**SPX Spexin, Homo sapiens [Q9BT56]**

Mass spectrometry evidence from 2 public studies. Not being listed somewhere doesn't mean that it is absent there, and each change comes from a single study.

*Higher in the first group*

triciribine (6 h) vs DMSO (6 h) — human KASUMI-2 acute lymphoblastic leukemia cells — 1.9-fold (n=4)

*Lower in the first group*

IFN-γ (24 h) vs no IFN-γ, both with PTP4A1 siRNA — human NCI-H1944 lung adenocarcinoma cells — 2-fold (n=3)
IFN-γ (48 h) vs no IFN-γ, both with PTP4A1 siRNA — human NCI-H1944 lung adenocarcinoma cells — 1.8-fold (n=3)